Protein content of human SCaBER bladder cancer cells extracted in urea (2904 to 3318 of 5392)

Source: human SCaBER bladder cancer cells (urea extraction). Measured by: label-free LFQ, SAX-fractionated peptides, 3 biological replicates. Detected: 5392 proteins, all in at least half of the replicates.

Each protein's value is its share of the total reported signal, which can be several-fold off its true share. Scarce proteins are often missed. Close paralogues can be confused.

rank,gene,description,amount (ppm)
2904,DUS3L,tRNA-dihydrouridine(47) synthase [NAD(P)(+)]-like,19
2905,MRPL30,Large ribosomal subunit protein uL30m,19
2906,ANKRD54,Ankyrin repeat domain-containing protein 54,19
2907,CHTF18,Chromosome transmission fidelity protein 18 homolog,19
2908,HEXIM1,Protein HEXIM1,19
2909,DLGAP5,Disks large-associated protein 5,19
2910,ATG4B,Cysteine protease ATG4B,19
2911,TFDP1,Transcription factor Dp-1,19
2912,DDX23,Probable ATP-dependent RNA helicase DDX23,19
2913,AGO2,Protein argonaute-2,19
2914,RSF1,Remodeling and spacing factor 1,19
2915,ZNF638,Zinc finger protein 638,19
2916,PSPH,Phosphoserine phosphatase,18
2917,GNAQ,Guanine nucleotide-binding protein G(q) subunit alpha,18
2918,BUB1B,Mitotic checkpoint serine/threonine-protein kinase BUB1 beta,18
2919,TUBA1A,Tubulin alpha-1A chain,18
2920,DRG2,Developmentally-regulated GTP-binding protein 2,18
2921,PXK,PX domain-containing protein kinase-like protein,18
2922,LAMTOR2,Ragulator complex protein LAMTOR2,18
2923,NUDT9,"ADP-ribose pyrophosphatase, mitochondrial",18
2924,ZWINT,Outer kinetochore KNL1 complex subunit ZWINT,18
2925,SARS2,"Serine--tRNA ligase, mitochondrial",18
2926,ATP6V1E1,V-type proton ATPase subunit E 1,18
2927,SPAG5,Sperm-associated antigen 5,18
2928,IFI44,Interferon-induced protein 44,18
2929,MAP2K2,Dual specificity mitogen-activated protein kinase kinase 2,18
2930,PALS2,Protein PALS2,18
2931,RBM47,RNA-binding protein 47,18
2932,HLTF,Helicase-like transcription factor,18
2933,MRPS9,Small ribosomal subunit protein uS9m,18
2934,NANP,N-acylneuraminate-9-phosphatase,18
2935,BRD4,Bromodomain-containing protein 4,18
2936,EDIL3,EGF-like repeat and discoidin I-like domain-containing protein 3,18
2937,LAMB2,Laminin subunit beta-2,18
2938,MRPS18B,Small ribosomal subunit protein mS40,18
2939,C5orf22,UPF0489 protein C5orf22,18
2940,FHL2,Four and a half LIM domains protein 2,18
2941,TUT1,Speckle targeted PIP5K1A-regulated poly(A) polymerase,18
2942,PCYOX1L,Prenylcysteine oxidase 1-like,18
2943,SEC14L2,SEC14-like protein 2,18
2944,NDUFV2,"NADH dehydrogenase [ubiquinone] flavoprotein 2, mitochondrial",18
2945,CYB5A,Cytochrome b5,18
2946,ANKS1A,Ankyrin repeat and SAM domain-containing protein 1A,18
2947,PURB,Transcriptional regulator protein Pur-beta,18
2948,MAP7D1,MAP7 domain-containing protein 1,18
2949,LAMTOR3,Ragulator complex protein LAMTOR3,18
2950,DNPH1,5-hydroxymethyl-dUMP N-hydrolase,18
2951,CUSTOS,Protein CUSTOS,18
2952,INTS1,Integrator complex subunit 1,18
2953,MRPL38,Large ribosomal subunit protein mL38,18
2954,TUBGCP4,Gamma-tubulin complex component 4,18
2955,TOP2B,DNA topoisomerase 2-beta,18
2956,COG8,Conserved oligomeric Golgi complex subunit 8,18
2957,PPIL3,Peptidyl-prolyl cis-trans isomerase-like 3,18
2958,WDR6,tRNA (34-2'-O)-methyltransferase regulator WDR6,18
2959,MED16,Mediator of RNA polymerase II transcription subunit 16,18
2960,APAF1,Apoptotic protease-activating factor 1,18
2961,STING1,Stimulator of interferon genes protein,18
2962,TNIP1,TNFAIP3-interacting protein 1,18
2963,HDAC3,Histone deacetylase 3,18
2964,EXOSC8,Exosome complex component RRP43,18
2965,FADS3,Fatty acid desaturase 3,18
2966,COG7,Conserved oligomeric Golgi complex subunit 7,18
2967,TMED4,Transmembrane emp24 domain-containing protein 4,18
2968,SRI,Sorcin,18
2969,AACS,Acetoacetyl-CoA synthetase,18
2970,IRGQ,Immunity-related GTPase family Q protein,18
2971,TTC4,Tetratricopeptide repeat protein 4,18
2972,EIF2B3,Translation initiation factor eIF2B subunit gamma,18
2973,UCK2,Uridine-cytidine kinase 2,18
2974,POM121C,Nuclear envelope pore membrane protein POM 121C,18
2975,ERCC2,General transcription and DNA repair factor IIH helicase subunit XPD,18
2976,NEU1,Sialidase-1,18
2977,MAN2B1,Lysosomal alpha-mannosidase,18
2978,VPS13A,Intermembrane lipid transfer protein VPS13A,18
2979,DHX34,Probable ATP-dependent RNA helicase DHX34,18
2980,INPP1,Inositol polyphosphate 1-phosphatase,18
2981,C11orf68,UPF0696 protein C11orf68,18
2982,TRAPPC11,Trafficking protein particle complex subunit 11,17
2983,CASP4,Caspase-4,17
2984,CPSF6,Cleavage and polyadenylation specificity factor subunit 6,17
2985,TASOR,Protein TASOR,17
2986,PLCG1,"1-phosphatidylinositol 4,5-bisphosphate phosphodiesterase gamma-1",17
2987,YAP1,Transcriptional coactivator YAP1,17
2988,POM121,Nuclear envelope pore membrane protein POM 121,17
2989,TCF25,Ribosome quality control complex subunit TCF25,17
2990,STT3A,Dolichyl-diphosphooligosaccharide--protein glycosyltransferase subunit STT3A,17
2991,EXD2,Exonuclease 3'-5' domain-containing protein 2,17
2992,AKR1B10,Aldo-keto reductase family 1 member B10,17
2993,SMG8,Nonsense-mediated mRNA decay factor SMG8,17
2994,XPNPEP3,Xaa-Pro aminopeptidase 3,17
2995,ACTN2,Alpha-actinin-2,17
2996,ZPR1,Zinc finger protein ZPR1,17
2997,NDUFAF7,"Protein arginine methyltransferase NDUFAF7, mitochondrial",17
2998,ERLIN2,Erlin-2,17
2999,RAB34,Ras-related protein Rab-34,17
3000,PTCD3,Small ribosomal subunit protein mS39,17
3001,SETD2,Histone-lysine N-methyltransferase SETD2,17
3002,P3H1,Prolyl 3-hydroxylase 1,17
3003,TRIT1,tRNA dimethylallyltransferase,17
3004,DCTD,Deoxycytidylate deaminase,17
3005,RABGAP1L,Rab GTPase-activating protein 1-like,17
3006,USP8,Ubiquitin carboxyl-terminal hydrolase 8,17
3007,CDK2AP1,Cyclin-dependent kinase 2-associated protein 1,17
3008,EVI5,Ecotropic viral integration site 5 protein homolog,17
3009,VAMP7,Vesicle-associated membrane protein 7,17
3010,CSRP2,Cysteine and glycine-rich protein 2,17
3011,HARS2,"Histidine--tRNA ligase, mitochondrial",17
3012,IMPA1,Inositol monophosphatase 1,17
3013,DHX57,Putative ATP-dependent RNA helicase DHX57,17
3014,RBM7,RNA-binding protein 7,17
3015,NDUFAF1,"Complex I intermediate-associated protein 30, mitochondrial",17
3016,MBNL2,Muscleblind-like protein 2,17
3017,GNAI1,Guanine nucleotide-binding protein G(i) subunit alpha-1,17
3018,DCP1A,mRNA-decapping enzyme 1A,17
3019,TICAM2/TMED7,TIR domain-containing adapter molecule 2,17
3020,YME1L1,ATP-dependent zinc metalloprotease YME1L1,17
3021,PIK3CB,"Phosphatidylinositol 4,5-bisphosphate 3-kinase catalytic subunit beta isoform",17
3022,TMA16,Translation machinery-associated protein 16,17
3023,LOXL2,Lysyl oxidase homolog 2,17
3024,MELTF,Melanotransferrin,17
3025,VASP,Vasodilator-stimulated phosphoprotein,17
3026,WDR74,WD repeat-containing protein 74,17
3027,ILKAP,Integrin-linked kinase-associated serine/threonine phosphatase 2C,17
3028,TP53,Cellular tumor antigen p53,17
3029,CETN2,Centrin-2,17
3030,ACADSB,"Short/branched chain specific acyl-CoA dehydrogenase, mitochondrial",17
3031,S100A6,Protein S100-A6,17
3032,TP53I3,Quinone oxidoreductase PIG3,17
3033,CD81,CD81 antigen,17
3034,AP2S1,AP-2 complex subunit sigma,17
3035,EFNB2,Ephrin-B2,17
3036,SLC4A7,Sodium bicarbonate cotransporter 3,17
3037,TSC2,Tuberin,17
3038,IRF2BP1,Interferon regulatory factor 2-binding protein 1,17
3039,DEGS1,Sphingolipid delta(4)-desaturase DES1,17
3040,EPM2AIP1,EPM2A-interacting protein 1,17
3041,MMP14,Matrix metalloproteinase-14,17
3042,RMDN1,Regulator of microtubule dynamics protein 1,17
3043,KIF3A,Kinesin-like protein KIF3A,17
3044,MTDH,Protein LYRIC,17
3045,FUBP3,Far upstream element-binding protein 3,17
3046,THNSL1,Threonine synthase-like 1,17
3047,WASHC4,WASH complex subunit 4,16
3048,NBR1,Next to BRCA1 gene 1 protein,16
3049,TRIM33,E3 ubiquitin-protein ligase TRIM33,16
3050,ABCC4,ATP-binding cassette sub-family C member 4,16
3051,DCBLD2,"Discoidin, CUB and LCCL domain-containing protein 2",16
3052,PLK1,Serine/threonine-protein kinase PLK1,16
3053,ZNF277,Zinc finger protein 277,16
3054,JAG1,Protein jagged-1,16
3055,DBN1,Drebrin,16
3056,RSL24D1,Probable ribosome biogenesis protein RLP24,16
3057,MPHOSPH10,U3 small nucleolar ribonucleoprotein protein MPP10,16
3058,CASP6,Caspase-6,16
3059,G6PC3,Glucose-6-phosphatase 3,16
3060,MTCH1,Mitochondrial carrier homolog 1,16
3061,NT5C3A,Cytosolic 5'-nucleotidase 3A,16
3062,FAM20B,Glycosaminoglycan xylosylkinase,16
3063,SURF2,Surfeit locus protein 2,16
3064,USP16,Ubiquitin carboxyl-terminal hydrolase 16,16
3065,MED15,Mediator of RNA polymerase II transcription subunit 15,16
3066,SLC12A9,Solute carrier family 12 member 9,16
3067,PHACTR4,Phosphatase and actin regulator 4,16
3068,DYNLL1,"Dynein light chain 1, cytoplasmic",16
3069,SNRPC,U1 small nuclear ribonucleoprotein C,16
3070,GATAD2A,Transcriptional repressor p66-alpha,16
3071,MRPS24,Small ribosomal subunit protein uS3m,16
3072,GNB1L,Guanine nucleotide-binding protein subunit beta-like protein 1,16
3073,GOLPH3,Golgi phosphoprotein 3,16
3074,SDF2,Stromal cell-derived factor 2,16
3075,KIDINS220,Kinase D-interacting substrate of 220 kDa,16
3076,DCTN4,Dynactin subunit 4,16
3077,WTAP,Pre-mRNA-splicing regulator WTAP,16
3078,SOWAHC,Ankyrin repeat domain-containing protein SOWAHC,16
3079,APPL1,DCC-interacting protein 13-alpha,16
3080,ARMH3,Armadillo-like helical domain-containing protein 3,16
3081,KLC3,Kinesin light chain 3,16
3082,SLC2A6,"Solute carrier family 2, facilitated glucose transporter member 6",16
3083,DERL1,Derlin-1,16
3084,ARHGAP42,Rho GTPase-activating protein 42,16
3085,NECTIN2,Nectin-2,16
3086,ZNF462,Zinc finger protein 462,16
3087,ZNF318,Zinc finger protein 318,16
3088,ERLEC1,Endoplasmic reticulum lectin 1,16
3089,SIL1,Nucleotide exchange factor SIL1,16
3090,NISCH,Nischarin,16
3091,MNAT1,CDK-activating kinase assembly factor MAT1,16
3092,HEATR5A,HEAT repeat-containing protein 5A,16
3093,IL6ST,Interleukin-6 receptor subunit beta,16
3094,CMC2,COX assembly mitochondrial protein 2 homolog,16
3095,PCDH7,Protocadherin-7,16
3096,GHDC,GH3 domain-containing protein,16
3097,ABCG2,Broad substrate specificity ATP-binding cassette transporter ABCG2,16
3098,STK3,Serine/threonine-protein kinase 3,16
3099,NIFK,MKI67 FHA domain-interacting nucleolar phosphoprotein,16
3100,USP28,Ubiquitin carboxyl-terminal hydrolase 28,16
3101,EPS8L1,Epidermal growth factor receptor kinase substrate 8-like protein 1,16
3102,PPIH,Peptidyl-prolyl cis-trans isomerase H,16
3103,FBXO2,F-box only protein 2,16
3104,RBPJ,Recombining binding protein suppressor of hairless,16
3105,TRAPPC8,Trafficking protein particle complex subunit 8,16
3106,MBOAT7,Membrane-bound acylglycerophosphatidylinositol O-acyltransferase MBOAT7,16
3107,DSCC1,Sister chromatid cohesion protein DCC1,16
3108,ATP13A3,Polyamine-transporting ATPase 13A3,16
3109,ARHGAP5,Rho GTPase-activating protein 5,16
3110,LSM8,U6 snRNA-associated Sm-like protein LSm8,16
3111,CELSR3,Cadherin EGF LAG seven-pass G-type receptor 3,16
3112,RBBP5,Retinoblastoma-binding protein 5,16
3113,HEATR3,HEAT repeat-containing protein 3,16
3114,TMEM33,Transmembrane protein 33,16
3115,BPHL,Serine hydrolase BPHL,16
3116,GOLGA4,Golgin subfamily A member 4,16
3117,APIP,Methylthioribulose-1-phosphate dehydratase,16
3118,GNPAT,Dihydroxyacetone phosphate acyltransferase,16
3119,GOLGA1,Golgin subfamily A member 1,16
3120,WNK1,Serine/threonine-protein kinase WNK1,16
3121,TLR3,Toll-like receptor 3,16
3122,RELA,Transcription factor p65,16
3123,EIF2B2,Translation initiation factor eIF2B subunit beta,16
3124,DIAPH3,Protein diaphanous homolog 3,16
3125,PPIL4,Peptidyl-prolyl cis-trans isomerase-like 4,16
3126,NMRAL1,NmrA-like family domain-containing protein 1,16
3127,NIPBL,Nipped-B-like protein,16
3128,NFKBIA,NF-kappa-B inhibitor alpha,16
3129,ABCB7,"Iron-sulfur clusters transporter ABCB7, mitochondrial",16
3130,RHBDF2,Inactive rhomboid protein 2,16
3131,DDX11/DDX12P,ATP-dependent DNA helicase DDX11,16
3132,LSM6,U6 snRNA-associated Sm-like protein LSm6,16
3133,MKRN2,E3 ubiquitin-protein ligase makorin-2,16
3134,DNAJA3,"DnaJ homolog subfamily A member 3, mitochondrial",16
3135,LEMD3,Inner nuclear membrane protein Man1,15
3136,SLTM,SAFB-like transcription modulator,15
3137,LRSAM1,E3 ubiquitin-protein ligase LRSAM1,15
3138,TBC1D2,TBC1 domain family member 2A,15
3139,ORMDL2,ORM1-like protein 2,15
3140,ZNF384,Zinc finger protein 384,15
3141,COG3,Conserved oligomeric Golgi complex subunit 3,15
3142,SH3BP4,SH3 domain-binding protein 4,15
3143,MIOS,GATOR2 complex protein MIOS,15
3144,RPAP3,RNA polymerase II-associated protein 3,15
3145,LIMK1,LIM domain kinase 1,15
3146,ZFYVE1,Zinc finger FYVE domain-containing protein 1,15
3147,MIER1,Mesoderm induction early response protein 1,15
3148,COA7,Cytochrome c oxidase assembly factor 7,15
3149,SYK,Tyrosine-protein kinase SYK,15
3150,RIOK3,Serine/threonine-protein kinase RIO3,15
3151,SIPA1L3,Signal-induced proliferation-associated 1-like protein 3,15
3152,COX6B1,Cytochrome c oxidase subunit 6B1,15
3153,MTMR10,Myotubularin-related protein 10,15
3154,PRIM2,DNA primase large subunit,15
3155,PLAUR,Urokinase plasminogen activator surface receptor,15
3156,CCDC97,Coiled-coil domain-containing protein 97,15
3157,ODR4,Protein odr-4 homolog,15
3158,GTF2H4,General transcription factor IIH subunit 4,15
3159,KNTC1,Kinetochore-associated protein 1,15
3160,RIPOR1,Rho family-interacting cell polarization regulator 1,15
3161,FHOD1,FH1/FH2 domain-containing protein 1,15
3162,BPNT1,"3'(2'),5'-bisphosphate nucleotidase 1",15
3163,PTK2B,Protein-tyrosine kinase 2-beta,15
3164,TARS2,"Threonine--tRNA ligase, mitochondrial",15
3165,INTS11,Integrator complex subunit 11,15
3166,RPL34,Large ribosomal subunit protein eL34,15
3167,RALGPS2,Ras-specific guanine nucleotide-releasing factor RalGPS2,15
3168,DNAJC2,DnaJ homolog subfamily C member 2,15
3169,PTMA,Prothymosin alpha,15
3170,TBCK,TBC domain-containing protein kinase-like protein,15
3171,TRIM26,Tripartite motif-containing protein 26,15
3172,GCLC,Glutamate--cysteine ligase catalytic subunit,15
3173,CDC123,Translation initiation factor eIF2 assembly protein,15
3174,URB2,Unhealthy ribosome biogenesis protein 2 homolog,15
3175,WDR54,WD repeat-containing protein 54,15
3176,WDR7,WD repeat-containing protein 7,15
3177,FBXO3,F-box only protein 3,15
3178,PJA2,E3 ubiquitin-protein ligase Praja-2,15
3179,CHM,Rab proteins geranylgeranyltransferase component A 1,15
3180,LIG3,DNA ligase 3,15
3181,KRT15,"Keratin, type I cytoskeletal 15",15
3182,GNE,Bifunctional UDP-N-acetylglucosamine 2-epimerase/N-acetylmannosamine kinase,15
3183,SLC25A22,Mitochondrial glutamate carrier 1,15
3184,MRPS31,Small ribosomal subunit protein mS31,15
3185,ATN1,Atrophin-1,15
3186,RRAS,Ras-related protein R-Ras,15
3187,RBL1,Retinoblastoma-like protein 1,15
3188,COL7A1,Collagen alpha-1(VII) chain,15
3189,YLPM1,YLP motif-containing protein 1,15
3190,CHCHD3,MICOS complex subunit MIC19,15
3191,USP30,Ubiquitin carboxyl-terminal hydrolase 30,15
3192,HSPA2,Heat shock-related 70 kDa protein 2,15
3193,GCSH,"Glycine cleavage system H protein, mitochondrial",15
3194,ISG20L2,Interferon-stimulated 20 kDa exonuclease-like 2,15
3195,TBC1D9B,TBC1 domain family member 9B,15
3196,RBFOX2,RNA binding protein fox-1 homolog 2,15
3197,PEX6,Peroxisomal ATPase PEX6,15
3198,CACUL1,CDK2-associated and cullin domain-containing protein 1,15
3199,FBXL6,F-box/LRR-repeat protein 6,15
3200,HMBS,Porphobilinogen deaminase,15
3201,RBM12B,RNA-binding protein 12B,15
3202,USP36,Ubiquitin carboxyl-terminal hydrolase 36,15
3203,OPLAH,5-oxoprolinase,15
3204,DNAJC17,DnaJ homolog subfamily C member 17,15
3205,DPH6,Diphthine--ammonia ligase,15
3206,UHRF2,E3 ubiquitin-protein ligase UHRF2,15
3207,ASAP1,"Arf-GAP with SH3 domain, ANK repeat and PH domain-containing protein 1",15
3208,PUS7L,Pseudouridylate synthase PUS7L,15
3209,VANGL1,Vang-like protein 1,15
3210,MSH3,DNA mismatch repair protein Msh3,15
3211,MRPS25,Small ribosomal subunit protein mS25,14
3212,SLC39A14,Metal cation symporter ZIP14,14
3213,GMDS,"GDP-mannose 4,6 dehydratase",14
3214,UBE2Z,Ubiquitin-conjugating enzyme E2 Z,14
3215,DTD1,D-aminoacyl-tRNA deacylase 1,14
3216,ANKRD27,Ankyrin repeat domain-containing protein 27,14
3217,MAN1A2,"Mannosyl-oligosaccharide 1,2-alpha-mannosidase IB",14
3218,TIMM23/TIMM23B,Mitochondrial import inner membrane translocase subunit Tim23,14
3219,RAB5A,Ras-related protein Rab-5A,14
3220,PLEKHG3,Pleckstrin homology domain-containing family G member 3,14
3221,TBCA,Tubulin-specific chaperone A,14
3222,TGFB2,Transforming growth factor beta-2 proprotein,14
3223,SRP19,Signal recognition particle 19 kDa protein,14
3224,QPCTL,Glutaminyl-peptide cyclotransferase-like protein,14
3225,MLLT1,Protein ENL,14
3226,PPP1R18,Phostensin,14
3227,DCAF1,DDB1- and CUL4-associated factor 1,14
3228,TRIM24,Transcription intermediary factor 1-alpha,14
3229,AP4M1,AP-4 complex subunit mu-1,14
3230,MAML2,Mastermind-like protein 2,14
3231,GLA,Alpha-galactosidase A,14
3232,RUSF1,RUS family member 1,14
3233,PI4KA,Phosphatidylinositol 4-kinase alpha,14
3234,FAM114A1,Protein NOXP20,14
3235,ZC3H18,Zinc finger CCCH domain-containing protein 18,14
3236,UBE2B,Ubiquitin-conjugating enzyme E2 B,14
3237,IGF1R,Insulin-like growth factor 1 receptor,14
3238,ATP5PB,"ATP synthase peripheral stalk subunit b, mitochondrial",14
3239,UTP6,U3 small nucleolar RNA-associated protein 6 homolog,14
3240,RTN4IP1,"NAD(P)H oxidoreductase RTN4IP1, mitochondrial",14
3241,ARFGAP3,ADP-ribosylation factor GTPase-activating protein 3,14
3242,QRSL1,"Glutamyl-tRNA(Gln) amidotransferase subunit A, mitochondrial",14
3243,IFIH1,Interferon-induced helicase C domain-containing protein 1,14
3244,BIRC2,Baculoviral IAP repeat-containing protein 2,14
3245,TOX4,TOX high mobility group box family member 4,14
3246,NUS1,Dehydrodolichyl diphosphate synthase complex subunit NUS1,14
3247,SNX12,Sorting nexin-12,14
3248,SELENOO,"Protein adenylyltransferase SelO, mitochondrial",14
3249,PRXL2C,Peroxiredoxin-like 2C,14
3250,ORC3,Origin recognition complex subunit 3,14
3251,AP3M2,AP-3 complex subunit mu-2,14
3252,MORC2,ATPase MORC2,14
3253,WDFY1,WD repeat and FYVE domain-containing protein 1,14
3254,CALM1,Calmodulin,14
3255,MRPS6,Small ribosomal subunit protein bS6m,14
3256,APOBEC3B,DNA dC->dU-editing enzyme APOBEC-3B,14
3257,SLC39A10,Zinc transporter ZIP10,14
3258,UBE2J1,Ubiquitin-conjugating enzyme E2 J1,14
3259,SAGE1,Sarcoma antigen 1,14
3260,TAOK1,Serine/threonine-protein kinase TAO1,14
3261,KLHL11,Kelch-like protein 11,14
3262,COQ8B,"Atypical kinase COQ8B, mitochondrial",14
3263,GOSR2,Golgi SNAP receptor complex member 2,14
3264,ARL3,ADP-ribosylation factor-like protein 3,14
3265,HSPG2,Basement membrane-specific heparan sulfate proteoglycan core protein,14
3266,IVNS1ABP,Influenza virus NS1A-binding protein,14
3267,DCTN5,Dynactin subunit 5,14
3268,PRMT7,Protein arginine N-methyltransferase 7,14
3269,PYCR3,Pyrroline-5-carboxylate reductase 3,14
3270,PCLAF,PCNA-associated factor,14
3271,VPS25,Vacuolar protein-sorting-associated protein 25,14
3272,RPL27A,Large ribosomal subunit protein uL15,14
3273,PRP4K,Serine/threonine-protein kinase PRP4 homolog,14
3274,CFAP298,Cilia- and flagella-associated protein 298,14
3275,TGFB1,Transforming growth factor beta-1 proprotein,14
3276,NDUFB8,"NADH dehydrogenase [ubiquinone] 1 beta subcomplex subunit 8, mitochondrial",14
3277,AP4E1,AP-4 complex subunit epsilon-1,14
3278,COX11,"Cytochrome c oxidase assembly protein COX11, mitochondrial",14
3279,DAGLB,Diacylglycerol lipase-beta,14
3280,BCL10,B-cell lymphoma/leukemia 10,14
3281,FAT1,Protocadherin Fat 1,14
3282,GOLGA3,Golgin subfamily A member 3,14
3283,SEC11A,Signal peptidase complex catalytic subunit SEC11A,14
3284,LPIN3,Phosphatidate phosphatase LPIN3,14
3285,YIF1B,Protein YIF1B,14
3286,TBK1,Serine/threonine-protein kinase TBK1,14
3287,CEP85,Centrosomal protein of 85 kDa,14
3288,TOR1A,Torsin-1A,14
3289,EIF2S2,Eukaryotic translation initiation factor 2 subunit 2,14
3290,IL1A,Interleukin-1 alpha,14
3291,SH3KBP1,SH3 domain-containing kinase-binding protein 1,14
3292,EXOSC7,Exosome complex component RRP42,14
3293,EHMT1,Histone-lysine N-methyltransferase EHMT1,14
3294,PPP4R3B,Serine/threonine-protein phosphatase 4 regulatory subunit 3B,14
3295,SNX1,Sorting nexin-1,13
3296,TRMT11,tRNA (guanine(10)-N(2))-methyltransferase TRMT11,13
3297,YJU2,Splicing factor YJU2,13
3298,GRK2,Beta-adrenergic receptor kinase 1,13
3299,MICU1,"Calcium uptake protein 1, mitochondrial",13
3300,LMO7,LIM domain only protein 7,13
3301,TBC1D24,TBC1 domain family member 24,13
3302,NOC2L,Nucleolar complex protein 2 homolog,13
3303,NIPSNAP2,Protein NipSnap homolog 2,13
3304,NEDD1,Protein NEDD1,13
3305,TBC1D17,TBC1 domain family member 17,13
3306,CFL2,Cofilin-2,13
3307,RARS2,"Probable arginine--tRNA ligase, mitochondrial",13
3308,STXBP3,Syntaxin-binding protein 3,13
3309,MKLN1,Muskelin,13
3310,GPATCH1,G patch domain-containing protein 1,13
3311,MICAL1,[F-actin]-monooxygenase MICAL1,13
3312,FAS,Tumor necrosis factor receptor superfamily member 6,13
3313,HEATR6,HEAT repeat-containing protein 6,13
3314,CUX1,Homeobox protein cut-like 1,13
3315,TUBGCP3,Gamma-tubulin complex component 3,13
3316,ATG2B,Autophagy-related protein 2 homolog B,13
3317,WRAP53,Telomerase Cajal body protein 1,13
3318,NIF3L1,NIF3-like protein 1,13